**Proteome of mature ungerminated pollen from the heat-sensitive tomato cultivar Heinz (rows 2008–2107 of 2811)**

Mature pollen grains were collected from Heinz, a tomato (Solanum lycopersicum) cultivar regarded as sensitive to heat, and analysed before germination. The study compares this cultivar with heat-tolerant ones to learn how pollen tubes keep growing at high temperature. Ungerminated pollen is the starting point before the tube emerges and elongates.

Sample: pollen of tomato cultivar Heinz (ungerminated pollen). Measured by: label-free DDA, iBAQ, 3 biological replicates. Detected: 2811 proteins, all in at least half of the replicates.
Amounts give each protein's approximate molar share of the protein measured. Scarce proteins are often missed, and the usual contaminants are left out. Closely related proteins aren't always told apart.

A0A1U8E166 (Solyc01g080170.3.1 Hydroxymethylglutaryl-CoA lyase, mitochondrial (AHRD V3.3 *** A0A1U8E166_CAPAN)) from Capsicum annuum: 11 ppm; F4JYA0 (Solyc11g070090.1.1 AslB, putative (DUF239) (AHRD V3.3 *** F4JYA0_ARATH)) from Arabidopsis thaliana: 11 ppm; PMVK (Solyc08g076140.3.1 Phosphomevalonate kinase (AHRD V3.3 *** A0A2L0V4K1_9APIA)) [A0A2L0V4K1] from Trachyspermum ammi: 11 ppm; Solyc02g032330.3.13beta-hydroxysteroid-d (Solyc02g032330.3.1 3beta-hydroxysteroid-dehydrogenase/decarboxylase isoform 3 (AHRD V3.3 *** HSDD3_ARATH)): 11 ppm; LOC108986428 (Solyc08g075440.4.1 conserved oligomeric Golgi complex subunit 6 (AHRD V3.3 *** A0A2I4E5B9_9ROSI)) [A0A2I4E5B9] from Juglans regia: 11 ppm; Solyc04g080960.4.1pre-pro-cysteineprotei (Solyc04g080960.4.1 pre-pro-cysteine proteinase): 11 ppm; BVC80_1403g14 (Solyc06g048590.3.1 Transmembrane receptor (AHRD V3.3 *** A0A200Q182_9MAGN)) [A0A200Q182] from Macleaya cordata: 11 ppm; A0A2G3CNL7 (Solyc04g072910.3.1 Endoplasmic reticulum-Golgi intermediate compartment protein 3 (AHRD V3.3 *** A0A2G3CNL7_CAPCH)): 11 ppm; rgga (Solyc01g090190.3.1 Nuclear RNA binding protein (AHRD V3.3 *** C7TPG6_SOLTU)) [C7TPG6] from Solanum lycopersicum: 11 ppm; T459_22018 (Solyc01g096060.4.1 Exportin-2 (AHRD V3.3 *** A0A2G2YYL9_CAPAN)) [A0A2G2YYL9] from Capsicum annuum: 11 ppm; Q84MH2 (Solyc12g018990.2.1 Inosine-uridine preferring nucleoside hydrolase family protein, expressed (AHRD V3.3 *** Q84MH2_ORYSJ)) from Oryza sativa: 11 ppm; L195_g014842 (Solyc10g005250.4.1 AT hook motif-containing protein (AHRD V3.11 *-* tr) [A0A2K3PS21] from Trifolium pratense: 11 ppm; CQW23_12872 (Solyc05g052930.3.1 Protein YIPF (AHRD V3.3 *** A0A2G2WTU7_CAPBA)) [A0A2G2WTU7] from Capsicum baccatum: 11 ppm; CTI12_AA267010 (Solyc04g024590.3.1 NAD(P)-binding Rossmann-fold superfamily protein (AHRD V3.3 *** A0A2U1NGM8_ARTAN)) [A0A2U1NGM8] from Artemisia annua: 11 ppm; A0A2G3BMS5 (Solyc12g005870.4.1 NEDD8-activating enzyme E1 regulatory subunit (AHRD V3.11 *** tr): 11 ppm; LOC109011342 (Solyc11g007960.2.1 acyl-CoA-binding domain-containing protein 4 (AHRD V3.3 *** A0A2I4GVW9_9ROSI)) [A0A2I4GVW9] from Juglans regia: 11 ppm; BVC80_441g111 (Solyc09g065810.3.1 Guanylate-binding protein (AHRD V3.3 *** A0A200Q4F7_9MAGN)) [A0A200Q4F7] from Macleaya cordata: 11 ppm; Solyc04g015680.3.1insulindegradingenzyme (Solyc04g015680.3.1 insulin degrading enzyme): 11 ppm.
T459_32976 (Solyc01g099280.3.1 Sucrose nonfermenting 4-like protein (AHRD V3.3 *** A0A1U8DUB7_CAPAN)) [A0A1U8DUB7] from Capsicum annuum: 11 ppm; Solyc12g056060.3.1myosinheavychain-likep (Solyc12g056060.3.1 myosin heavy chain-like protein (AHRD V3.3 *** AT5G41780.4)): 11 ppm; CQW23_07391 (Solyc03g093970.3.1 Signal recognition particle subunit SRP68 (AHRD V3.3 *** A0A2G2X690_CAPBA)) [A0A2G2X690] from Capsicum baccatum: 11 ppm; T459_33450 (Solyc12g010540.1.1 UDP-glucuronate 4-epimerase 4 (AHRD V3.3 *** A0A1U8F5Z6_CAPAN)) [A0A1U8F5Z6] from Capsicum annuum: 11 ppm; Solyc04g008340.2.1IAA-alanineresistancep (Solyc04g008340.2.1 IAA-alanine resistance protein.1): 11 ppm; cbn60 (Solyc01g028810.3.1 Beta chaperonin 60 (AHRD V3.3 *** Q0W9E2_SOLCO)) [Q0W9E2] from Solanum lycopersicum: 11 ppm; At3g05100 (Solyc01g098040.3.1 S-adenosyl-L-methionine-dependent methyltransferases superfamily protein (AHRD V3.3 *** Q9MAA9_ARATH)) [Q9MAA9] from Arabidopsis thaliana: 11 ppm; LOC100284068 (Solyc09g089880.3.1 Electron transfer flavoprotein beta-subunit (AHRD V3.3 *** B6TPR6_MAIZE)) [B6TPR6] from Zea mays: 11 ppm; CQW23_14438 (Solyc06g053780.5.1 Protein WVD2-like 1 (AHRD V3.11 *** tr) [A0A2G2WJF4] from Capsicum baccatum: 11 ppm; At5g37590 (Solyc11g011390.3.1 Tetratricopeptide repeat (TPR)-like superfamily protein (AHRD V3.3 *** F4K786_ARATH)) [F4K786] from Arabidopsis thaliana: 11 ppm; A0A0D5XRL2 (Solyc09g091570.2.1 2-octaprenyl-3-methyl-6-methoxy-1,4-benzoquinol hydroxylase (AHRD V3.3 *** A0A0D5XRL2_9PSED)) from Pseudomonas chlororaphis: 11 ppm; CTI12_AA117440 (Solyc11g069490.3.1 SIT4 phosphatase-associated family protein (AHRD V3.3 *** A0A2U1PT03_ARTAN)) [A0A2U1PT03] from Artemisia annua: 11 ppm; UBA1A (Solyc01g008970.4.1 RNA-binding (RRM/RBD/RNP motifs) family protein (AHRD V3.3 *-* F4IIL5_ARATH)) [F4IIL5] from Arabidopsis thaliana: 11 ppm; A0A2G3DD48 (Solyc08g075750.5.1 ATP-dependent Clp protease proteolytic subunit (AHRD V3.11 *** tr): 11 ppm; CTI12_AA326330 (Solyc01g091640.3.1 S-adenosyl-L-methionine-dependent methyltransferases superfamily protein (AHRD V3.3 *** A0A2U1MZF9_ARTAN)) [A0A2U1MZF9] from Artemisia annua: 11 ppm; T459_04390 (Solyc02g021440.4.1 Non-specific serine/threonine protein kinase (AHRD V3.3 *** A0A2G3A4W0_CAPAN)) [A0A2G3A4W0] from Capsicum annuum: 11 ppm; A0A2G3B0Q7 (Solyc11g008620.2.1 Phosphoglycolate phosphatase (AHRD V3.3 *** A0A2G3B0Q7_CAPCH)): 11 ppm; Solyc05g007190.4.1SlSUT2 (Solyc05g007190.4.1 SlSUT2): 11 ppm.
Solyc02g021240.3.1oligopeptidetransporte (Solyc02g021240.3.1 oligopeptide transporter 1): 11 ppm; At4g36210 (Solyc03g033640.3.1 Transmembrane/coiled-coil protein (DUF726) (AHRD V3.3 *** B3H797_ARATH)) [B3H797] from Arabidopsis thaliana: 11 ppm; A0A2G3C2D6 (Solyc07g065850.3.1 Vesicle transport protein (AHRD V3.3 *** A0A2G3C2D6_CAPCH)): 11 ppm; F8WQS4 (Solyc10g006650.3.1 Quinone reductase (AHRD V3.3 *** F8WQS4_NICBE)) from Nicotiana benthamiana: 11 ppm; ATTIM21L-1 (Solyc03g095470.3.1 Import inner membrane translocase subunit (AHRD V3.3 *** Q9SHB0_ARATH)) [Q9SHB0] from Arabidopsis thaliana: 11 ppm; LC_TR2349_c0_g1_i1_g.7511 (Solyc03g005340.4.1 Acylamino-acid-releasing enzyme (AHRD V3.3 *** A0A1J3FLE9_NOCCA)) [A0A1J3FLE9] from Noccaea caerulescens: 10 ppm; CQW23_14861 (Solyc11g072970.2.1 Nudix hydrolase 9 (AHRD V3.3 *** A0A2G2WKD2_CAPBA)) [A0A2G2WKD2] from Capsicum baccatum: 10 ppm; A0A2G2V640 (Solyc05g056260.3.1 Phenylalanine--tRNA ligase, mitochondrial (AHRD V3.11 *** tr) from Capsicum baccatum: 10 ppm; Solyc08g008290.3.1Unknownprotein (Solyc08g008290.3.1 Unknown protein): 10 ppm; CQW23_27943 (Solyc11g007080.1.1 Protein YIPF (AHRD V3.3 *** A0A2G2VF65_CAPBA)) [A0A2G2VF65] from Capsicum baccatum: 10 ppm; O22445 (Solyc12g049270.3.1 Developmentally regulated GTP binding protein (AHRD V3.3 *** O22445_PEA)) from Pisum sativum: 10 ppm; T459_30989 (Solyc12g089210.2.1 Ornithine carbamoyltransferase (AHRD V3.3 *** A0A2G2YA09_CAPAN)) [A0A2G2YA09] from Capsicum annuum: 10 ppm; CTI12_AA040970 (Solyc04g082160.4.1 Ubiquitin (AHRD V3.3 *** A0A2U1QEA1_ARTAN)) [A0A2U1QEA1] from Artemisia annua: 10 ppm; UCP (Solyc09g031680.3.1 Mitochondrial uncoupling protein (AHRD V3.3 *** O24391_SOLTU)) [O24391] from Solanum lycopersicum: 10 ppm; CQW23_25494 (Solyc04g015340.3.1 Carboxypeptidase (AHRD V3.3 *** A0A2G2VL35_CAPBA)) [A0A2G2VL35] from Capsicum baccatum: 10 ppm; CQW23_17843 (Solyc07g062940.4.1 Serine/threonine-protein kinase 24 (AHRD V3.3 *** A0A2G2WEZ0_CAPBA)) [A0A2G2WEZ0] from Capsicum baccatum: 10 ppm; DRP3B (Solyc11g043200.1.1 Dynamin related protein (AHRD V3.3 *-* A0A1P8AX46_ARATH)) [A0A1P8AX46] from Arabidopsis thaliana: 10 ppm; A0A2G3BXE8 (Solyc07g005480.3.1 Formin-like protein (AHRD V3.3 *-* A0A2G3BXE8_CAPCH)): 10 ppm.
T459_10345 (Solyc03g114810.3.1 Hexosyltransferase (AHRD V3.3 *** A0A2G3A1X0_CAPAN)) [A0A2G3A1X0] from Capsicum annuum: 10 ppm; LOC100500729 (Solyc06g068860.3.1 Alpha-mannosidase (AHRD V3.3 *** E0XN34_SOLLC)) [E0XN34] from Solanum lycopersicum: 10 ppm; CTI12_AA003360 (Solyc09g009500.3.1 Alpha/beta-Hydrolases superfamily protein (AHRD V3.3 *** A0A2U1QP59_ARTAN)) [A0A2U1QP59] from Artemisia annua: 10 ppm; Solyc07g032250.4.1nucleophosmin(AHRDV3.3 (Solyc07g032250.4.1 nucleophosmin (AHRD V3.3 *** AT4G29520.1)): 10 ppm; CQW23_14541 (Solyc03g058390.3.1 Eukaryotic translation initiation factor 5B (AHRD V3.11 *** tr) [A0A2G2WJG0] from Capsicum baccatum: 10 ppm; CQW23_09555 (Solyc12g096760.2.1 2-alkenal reductase (NADP(+)-dependent) (AHRD V3.3 *** A0A2G2WX40_CAPBA)) [A0A2G2WX40] from Capsicum baccatum: 10 ppm; Solyc06g082793.1.1Mitochondrialimportrec (Solyc06g082793.1.1 Mitochondrial import receptor subunit TOM40.1): 10 ppm; DM860_000166 (Solyc06g062350.4.1 RuvB-like helicase (AHRD V3.3 *** A0A328CVU0_9ASTE)) [A0A328CVU0] from Cuscuta australis: 10 ppm; Solyc11g007830.2.1proteintyrosinephospha (Solyc11g007830.2.1 protein tyrosine phosphatase): 10 ppm; LOC108995520 (Solyc04g080000.1.1 peroxisomal membrane protein 11A (AHRD V3.3 *** A0A2I4F4R2_9ROSI)) [A0A2I4F4R2] from Juglans regia: 10 ppm; DNAJ1 (Solyc08g067795.2.1 DnaJ protein like (AHRD V3.3 *** A0A2I0WJV4_9ASPA)) [A0A2I0WJV4] from Dendrobium catenatum: 10 ppm; Solyc02g049070.5.1ribosomalRNAsmallsubun: 10 ppm; A0A2G3C2M4 (Solyc07g064930.3.1 GrpE protein homolog (AHRD V3.3 *** A0A2G3C2M4_CAPCH)): 10 ppm; CQW23_05730 (Solyc02g087290.3.1 Alpha-mannosidase (AHRD V3.3 *** A0A2G2XIC1_CAPBA)) [A0A2G2XIC1] from Capsicum baccatum: 10 ppm; GA_TR18627_c1_g1_i1_g.59963 (Solyc08g006660.2.1 Conserved oligomeric Golgi complex subunit 2 (AHRD V3.3 *** A0A1J3DP33_NOCCA)) [A0A1J3DP33] from Noccaea caerulescens: 10 ppm; GST (Solyc10g084400.2.1 Glutathione S-transferase (AHRD V3.3 *** Q76KW1_PEA)) [Q76KW1] from Pisum sativum: 9.9 ppm; Solyc11g012020.2.1EHdomain-containingpro (Solyc11g012020.2.1 EH domain-containing protein.1): 9.9 ppm; Solyc02g092960.1.1hypotheticalprotein(AH (Solyc02g092960.1.1 hypothetical protein (AHRD V3.3 -** AT5G67265.1)): 9.9 ppm.
T459_00614 (Solyc02g077460.3.1 Octanoyltransferase (AHRD V3.3 *** A0A2G3AER8_CAPAN)) [A0A2G3AER8] from Capsicum annuum: 9.9 ppm; Solyc01g056720.4.1smallbasicintrinsicpro (Solyc01g056720.4.1 small basic intrinsic protein 2.1): 9.8 ppm; CTI12_AA216770 (Solyc06g034100.4.1 Ubiquinol-cytochrome c chaperone (AHRD V3.3 *** A0A2U1NXA3_ARTAN)) [A0A2U1NXA3] from Artemisia annua: 9.8 ppm; CQW23_06952 (Solyc03g093690.3.1 Peptide methionine sulfoxide reductase (AHRD V3.3 *** A0A2G2X4W4_CAPBA)) [A0A2G2X4W4] from Capsicum baccatum: 9.7 ppm; BVC80_1717g66 (Solyc12g009030.2.1 WD40 repeat (AHRD V3.3 *** A0A200Q1Z4_9MAGN)) [A0A200Q1Z4] from Macleaya cordata: 9.7 ppm; HLP1 (Solyc02g093340.3.1 RNA-binding (RRM/RBD/RNP motifs) family protein (AHRD V3.3 *-* Q9FM47_ARATH)) [Q9FM47] from Arabidopsis thaliana: 9.7 ppm; CQW23_24739 (Solyc10g080660.3.1 Eukaryotic translation initiation factor NCBP (AHRD V3.3 *** A0A2G2VVL4_CAPBA)) [A0A2G2VVL4] from Capsicum baccatum: 9.7 ppm; LOC109005597 (Solyc05g055170.3.1 charged multivesicular body protein 5-like (AHRD V3.3 *** A0A2I4G8C5_9ROSI)) [A0A2I4G8C5] from Juglans regia: 9.7 ppm; BVC80_1665g63 (Solyc01g080330.5.1 Bax inhibitor 1-related (AHRD V3.11 *-* tr) [A0A200RBK8] from Macleaya cordata: 9.6 ppm; A0A2I4GTH2 (Solyc06g069210.3.1 protein CASP (AHRD V3.3 *** A0A2I4GTH2_9ROSI)): 9.6 ppm; A0A2G2Z3Q6 (Solyc08g068440.4.1 Lipoyl synthase, mitochondrial (AHRD V3.3 *** A0A2G2Z3Q6_CAPAN)) from Capsicum annuum: 9.6 ppm; BVC80_1471g10 (Solyc08g078990.3.1 Phosphatidic acid phosphatase type 2/haloperoxidase (AHRD V3.3 *** A0A200PS40_9MAGN)) [A0A200PS40] from Macleaya cordata: 9.6 ppm; A0A2G3BKE7 (Solyc09g014770.3.1 AMP deaminase (AHRD V3.3 *** A0A2G3BKE7_CAPCH)): 9.6 ppm; KFL_005100010 (Solyc09g055350.3.1 ABC transporter ATP-binding protein (AHRD V3.3 *** A0A1Y1IJM1_KLENI)) [A0A1Y1IJM1] from Klebsormidium nitens: 9.5 ppm; T459_07118 (Solyc02g093820.5.1 Plant UBX domain-containing protein 1 (AHRD V3.11 *** tr) [A0A2G3ACQ0] from Capsicum annuum: 9.5 ppm; A0A1J3GXX3 (Solyc10g054320.2.1 Coiled-coil domain-containing protein 90B, mitochondrial (AHRD V3.3 *** A0A1J3GXX3_NOCCA)) from Noccaea caerulescens: 9.5 ppm; LC_TR2925_c0_g1_i1_g.11641 (Solyc08g014480.4.1 Beta-galactosidase (AHRD V3.3 *** A0A1J3H0Q0_NOCCA)) [A0A1J3H0Q0] from Noccaea caerulescens: 9.4 ppm; Solyc02g087170.4.1GPIethanolaminephospha (Solyc02g087170.4.1 GPI ethanolamine phosphate transferase.1): 9.4 ppm.
BVC80_8985g17 (Solyc12g009430.2.1 Methyltransferase FkbM (AHRD V3.3 *** A0A200QJ89_9MAGN)) [A0A200QJ89] from Macleaya cordata: 9.4 ppm; A0A2G3CNC7 (Solyc04g072290.3.1 Exocyst complex component SEC6 (AHRD V3.3 *** A0A2G3CNC7_CAPCH)): 9.3 ppm; Solyc03g063600.4.1Guanylatekinase.1 (Solyc03g063600.4.1 Guanylate kinase.1): 9.3 ppm; Solyc04g009600.3.1TRAF-likesuperfamilypr (Solyc04g009600.3.1 TRAF-like superfamily protein (AHRD V3.3 *** AT3G11950.5)): 9.3 ppm; T459_17543 (Solyc06g068590.4.1 Serine/threonine-protein kinase fray2 (AHRD V3.3 *** A0A2G2ZC59_CAPAN)) [A0A2G2ZC59] from Capsicum annuum: 9.3 ppm; Solyc08g069030.4.1aminolevulinicaciddehy (Solyc08g069030.4.1 aminolevulinic acid dehydratase): 9.3 ppm; Solyc03g111660.3.1PeptidaseC78%2Cubiquit (Solyc03g111660.3.1 Peptidase C78%2C ubiquitin fold modifier-specific peptidase 1/ 2 (AHRD V3.3 *** AT3G48380.1)): 9.3 ppm; T459_09003 (Solyc03g063110.3.1 Acyl-[acyl-carrier-protein] desaturase (AHRD V3.3 *** A0A1U8G8K8_CAPAN)) [A0A1U8G8K8] from Capsicum annuum: 9.2 ppm; A0A2G2ZHF7 (Solyc04g005653.2.1 Peroxisomal nicotinamide adenine dinucleotide carrier (AHRD V3.11 *** tr) from Capsicum annuum: 9.2 ppm; T459_30464 (Solyc12g056520.3.1 Exocyst complex component SEC5B (AHRD V3.3 *** A0A1U8F6Y7_CAPAN)) [A0A1U8F6Y7] from Capsicum annuum: 9.2 ppm.